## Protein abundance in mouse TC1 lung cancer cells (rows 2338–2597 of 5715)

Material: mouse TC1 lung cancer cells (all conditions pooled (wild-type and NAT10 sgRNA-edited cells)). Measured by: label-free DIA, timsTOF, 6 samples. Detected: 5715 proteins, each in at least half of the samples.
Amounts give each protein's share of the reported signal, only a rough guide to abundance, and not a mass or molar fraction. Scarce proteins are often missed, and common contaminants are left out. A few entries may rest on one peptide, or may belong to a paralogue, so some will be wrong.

Mrps10 [Q80ZK0]: 63 ppm; Fermt2 [Q8CIB5]: 63 ppm; Ecd [Q9CS74]: 63 ppm; Adh7 [Q64437]: 63 ppm; Emc2 [Q9CRD2]: 63 ppm; Sec62 [Q8BU14]: 63 ppm; Ncor1 [Q5RIM6]: 63 ppm; Gtf2h4 [O70422]: 63 ppm; Msto1 [Q2YDW2]: 63 ppm; Pycr1 [Q922W5]: 63 ppm; Srsf9 [Q9D0B0]: 63 ppm; Smarce1 [O54941]: 63 ppm; Utp6 [Q8VCY6]: 63 ppm; Tmco1 [Q921L3]: 63 ppm; Dnajc3 [Q91YW3]: 63 ppm.
Cd151 [O35566]: 63 ppm; Ncapg2 [Q6DFV1]: 63 ppm; Rab34 [Q64008]: 63 ppm; Bccip [Q9CWI3]: 63 ppm; Psmg3 [Q9CZH3]: 63 ppm; Rab8a [P55258]: 63 ppm; Mrps25 [Q9D125]: 62 ppm; Ctbp1 [O88712]: 62 ppm; Nipsnap1 [O55125]: 62 ppm; Stk24 [Q99KH8]: 62 ppm; Ppwd1 [Q8CEC6]: 62 ppm; Pgam5 [Q8BX10]: 62 ppm; Fbln2 [P37889]: 62 ppm; Cdk11b [P24788]: 62 ppm; Ndc1 [Q8VCB1]: 62 ppm.
Prmt6 [Q6NZB1]: 62 ppm; Actbl2 [Q8BFZ3]: 62 ppm; Tor1aip1 [Q921T2]: 62 ppm; Ints1 [Q6P4S8]: 62 ppm; Osbp [Q3B7Z2]: 62 ppm; Hip1 [Q8VD75]: 62 ppm; Arhgap35 [Q91YM2]: 62 ppm; Stk38 [Q91VJ4]: 62 ppm; Nop9 [Q8BMC4]: 62 ppm; Mrpl45 [Q9D0Q7]: 62 ppm; Mrps35 [Q8BJZ4]: 62 ppm; Slc7a5 [Q9Z127]: 62 ppm; Usb1 [Q91W78]: 62 ppm, detected in 5 of 6; Ptpn11 [P35235]: 62 ppm; Eny2 [Q9JIX0]: 62 ppm.
Pisd [Q8BSF4]: 62 ppm; Kntc1 [Q8C3Y4]: 62 ppm; Stag1 [Q9D3E6]: 62 ppm; Gmpr2 [Q99L27]: 62 ppm; Gbe1 [Q9D6Y9]: 62 ppm; Eif1a [Q60872]: 62 ppm; Nt5dc2 [A0A2I3BR81]: 62 ppm; Baz2a [Q91YE5]: 61 ppm, detected in 4 of 6; Rfc2 [Q9WUK4]: 61 ppm; Eefsec [Q9JHW4]: 61 ppm; Acsf2 [Q8VCW8]: 61 ppm; Esyt2 [Q3TZZ7]: 61 ppm; Vkorc1l1 [Q6TEK5]: 61 ppm; Slc25a1 [Q8JZU2]: 61 ppm; Vta1 [Q9CR26]: 61 ppm.
Add3 [Q9QYB5]: 61 ppm; Tmem167a [Q9CR64]: 61 ppm, detected in 4 of 6; Mrpl57 [Q9CQF8]: 61 ppm; Cip2a [Q8BWY9]: 61 ppm; Tbl1xr1 [Q8BHJ5]: 61 ppm; Bri3bp [Q8BXV2]: 61 ppm; Ehd2 [Q8BH64]: 61 ppm; Pecr [Q99MZ7]: 61 ppm; Cbr4 [Q91VT4]: 61 ppm; Xrcc5 [P27641]: 61 ppm; Mtdh [Q80WJ7]: 61 ppm; Cpd [O89001]: 61 ppm; Agfg1 [Q8K2K6]: 61 ppm; Runx2 [Q08775]: 61 ppm; Ndufb4 [Q9CQC7]: 61 ppm.
Atl2 [Q6PA06]: 61 ppm; Gmppb [Q8BTZ7]: 61 ppm; Dnaaf5 [B9EJR8]: 61 ppm; Nop16 [Q9CPT5]: 61 ppm; Rnmt [Q9D0L8]: 61 ppm; Dnajc10 [Q9DC23]: 61 ppm; Nup62 [Q63850]: 61 ppm; Pde6d [O55057]: 61 ppm; Nup153 [E9Q3G8]: 61 ppm; Zfr [O88532]: 61 ppm; Vps13c [Q8BX70]: 61 ppm; Nol6 [Q8R5K4]: 61 ppm; Crip2 [Q9DCT8]: 60 ppm; Exosc3 [Q7TQK4]: 60 ppm; Ciao1 [Q99KN2]: 60 ppm.
Mon2 [Q80TL7]: 60 ppm; Hspa13 [Q8BM72]: 60 ppm; Las1l [A2BE28]: 60 ppm; Glrx [Q9QUH0]: 60 ppm; Dnm3 [Q8BZ98]: 60 ppm, detected in 5 of 6; Exoc3 [Q6KAR6]: 60 ppm; Ppm1a [P49443]: 60 ppm; Akap8 [Q9DBR0]: 60 ppm; Chd1l [Q9CXF7]: 60 ppm; Mrps16 [Q9CPX7]: 60 ppm; Grb10 [Q60760]: 60 ppm; Rabl6 [Q5U3K5]: 60 ppm; Mios [Q8VE19]: 60 ppm; Selenot [P62342]: 60 ppm; Pum1 [Q80U78]: 60 ppm.
Tbc1d17 [Q8BYH7]: 60 ppm; Cyb5a [P56395]: 60 ppm; Pola2 [P33611]: 60 ppm; Tbpl1 [P62340]: 60 ppm, detected in 5 of 6; Aip [O08915]: 60 ppm; Lrch3 [Q8BVU0]: 60 ppm; Snx6 [Q6P8X1]: 60 ppm; Sorbs3 [Q9R1Z8]: 59 ppm; Rptor [A0A991EQV1]: 59 ppm; Commd3 [Q63829]: 59 ppm; Q8C3W1 (Uncharacterized protein C1orf198 homolog): 59 ppm; Mrpl48 [A0A140LHT6]: 59 ppm; Twf2 [Q9Z0P5]: 59 ppm; Tinagl1 [Q99JR5]: 59 ppm; Slc25a13 [Q9QXX4]: 59 ppm.
Trappc5 [Q9CQA1]: 59 ppm; Ubap2 [Q91VX2]: 59 ppm; Apbb1ip [Q8R5A3]: 59 ppm; Plin2 [P43883]: 59 ppm; Dalrd3 [Q6PJN8]: 59 ppm, detected in 5 of 6; Pura [P42669]: 59 ppm; Serpinf1 [P97298]: 59 ppm; Osbpl8 [B9EJ86]: 59 ppm; Chka [O54804]: 59 ppm; Sccpdh [Q8R127]: 59 ppm; Zdhhc6 [Q9CPV7]: 59 ppm, detected in 5 of 6; Tmem70 [Q921N7]: 59 ppm; Uck2 [Q99PM9]: 59 ppm; Rexo2 [Q9D8S4]: 59 ppm; Ddx24 [Q9ESV0]: 59 ppm.
Farp1 [F8VPU2]: 59 ppm; Brd2 [Q7JJ13]: 59 ppm; Syne2 [Q6ZWQ0]: 59 ppm; Snap23 [O09044]: 59 ppm; Tm9sf3 [Q9ET30]: 59 ppm; Dnajc19 [Q9CQV7]: 59 ppm; Stx7 [O70439]: 59 ppm; Agap3 [Q8VHH5]: 59 ppm; Med23 [Q80YQ2]: 58 ppm; Nudt2 [P56380]: 58 ppm; Gipc1 [Q9Z0G0]: 58 ppm; Cd2bp2 [Q9CWK3]: 58 ppm; Sephs1 [Q8BH69]: 58 ppm; Arhgef18 [Q6P9R4]: 58 ppm; Dnph1 [Q80VJ3]: 58 ppm.
Arih1 [Q9Z1K5]: 58 ppm; Mrpl18 [Q9CQL5]: 58 ppm; Ube2f [Q9CY34]: 58 ppm; Tsnax [Q9QZE7]: 58 ppm; Spag9 [Q58A65]: 58 ppm; Bud31 [Q6PGH1]: 58 ppm; Swap70 [Q6A028]: 58 ppm; Strip1 [Q8C079]: 58 ppm; Nfs1 [Q9Z1J3]: 58 ppm; Pfdn1 [Q9CWM4]: 58 ppm; 4931428L18Rik [A0A087WNP0]: 58 ppm; Ilkap [Q8R0F6]: 58 ppm; Uba5 [Q8VE47]: 58 ppm; Tmed4 [Q8R1V4]: 58 ppm, detected in 5 of 6; Kif13b [A0A286YCV9]: 58 ppm.
Ube4b [Q9ES00]: 58 ppm; Mrpl32 [Q9DCI9]: 58 ppm; Atad1 [Q9D5T0]: 58 ppm; Pgrmc1 [O55022]: 58 ppm; Myd88 [P22366]: 58 ppm; Mrps27 [Q8BK72]: 58 ppm; Rrp8 [Q9DB85]: 58 ppm; Nup43 [P59235]: 58 ppm; Stn1 [Q8K2X3]: 58 ppm; Cggbp1 [Q8BHG9]: 58 ppm; Mrpl33 [Q9CQP0]: 58 ppm; Ube2e3/Ube2e2 [P52483]: 58 ppm; Stat3 [P42227]: 58 ppm; Cc2d1a [Q8K1A6]: 58 ppm; Nae1 [Q8VBW6]: 58 ppm.
Ifrd1 [P19182]: 57 ppm; Sel1l [Q9Z2G6]: 57 ppm; Aldh3a2 [P47740]: 57 ppm; Trmt61a [Q80XC2]: 57 ppm; Uba3 [Q8C878]: 57 ppm; Wdr26 [Q8C6G8]: 57 ppm; Dph2 [Q9CR25]: 57 ppm; Ctnnbl1 [Q9CWL8]: 57 ppm; QNG1 [G3X8U3]: 57 ppm; Kank2 [Q8BX02]: 57 ppm; Alcam [Q61490]: 57 ppm; Ftsj1 [Q8CBC7]: 57 ppm; Vps52 [Q8C754]: 57 ppm, detected in 3 of 6; Septin6 [Q9R1T4]: 57 ppm; Tmem165 [P52875]: 57 ppm.
Htatsf1 [Q8BGC0]: 57 ppm; Arhgap10 [Q6Y5D8]: 57 ppm; Tram1 [Q91V04]: 57 ppm; Rrp12 [Q6P5B0]: 57 ppm; Pld2 [P97813]: 57 ppm, detected in 3 of 6; Trappc3 [O55013]: 57 ppm; Wbp11 [Q923D5]: 57 ppm; Flot2 [Q60634]: 57 ppm; Anapc2 [Q8BZQ7]: 57 ppm; Washc5 [Q8C2E7]: 57 ppm; Polr2f [P61219]: 57 ppm; Slc12a4 [Q9JIS8]: 57 ppm; Pgpep1 [Q9ESW8]: 57 ppm; Cd2ap [Q9JLQ0]: 57 ppm; Ehmt1 [Q5DW34]: 57 ppm.
Ostc [Q78XF5]: 56 ppm; Ncaph [Q8C156]: 56 ppm; Mvb12a [Q78HU3]: 56 ppm; Mrps33 [Q9D2R8]: 56 ppm; Shc1 [P98083]: 56 ppm; Tyms [P07607]: 56 ppm; Ipo8 [Q7TMY7]: 56 ppm; Lims1 [Q99JW4]: 56 ppm; Ist1 [Q9CX00]: 56 ppm; Rabep1 [O35551]: 56 ppm; Mrpl10 [Q3TBW2]: 56 ppm; Tnpo3 [Q6P2B1]: 56 ppm; Lancl1 [O89112]: 56 ppm; Atg4b [A0A0R4J065]: 56 ppm; Nfix [P70257]: 56 ppm.
Dcaf7 [P61963]: 56 ppm; Ric8a [Q3TIR3]: 56 ppm; Ppil4 [Q9CXG3]: 56 ppm; Chchd3 [Q9CRB9]: 56 ppm; Micall2 [Q3TN34]: 56 ppm; Dph6 [Q9CQ28]: 56 ppm; Gga1 [Q8R0H9]: 56 ppm; Ppp1r8 [Q8R3G1]: 56 ppm; Wdr11 [Q8K1X1]: 56 ppm; Letm1 [Q9Z2I0]: 56 ppm; Ebp [P70245]: 56 ppm; Lsm7 [Q9CQQ8]: 56 ppm; Dctd [Q8K2D6]: 56 ppm; Ascc1 [Q9D8Z1]: 55 ppm; Clpp [O88696]: 55 ppm.
Det1 [Q9D0A0]: 55 ppm, detected in 3 of 6; Hagh [Q99KB8]: 55 ppm; Mrps28 [Q9CY16]: 55 ppm; Ecsit [A0A0R4J174]: 55 ppm; Eml3 [Q8VC03]: 55 ppm; Smc6 [Q924W5]: 55 ppm; Pgm3 [Q9CYR6]: 55 ppm; Sqstm1 [Q64337]: 55 ppm; Fadd [Q61160]: 55 ppm; Gpx1 [P11352]: 55 ppm; Maea [Q4VC33]: 55 ppm; Dars2 [Q8BIP0]: 55 ppm; Gmppa [Q922H4]: 55 ppm; Rexo4 [Q6PAQ4]: 55 ppm; Rfc4 [Q99J62]: 55 ppm.
Aatf [Q9JKX4]: 55 ppm; IntS13 [Q8QZV7]: 55 ppm; Ints6 [Q6PCM2]: 55 ppm; Cops7a [Q9CZ04]: 55 ppm; Smarcc2 [Q6PDG5]: 55 ppm.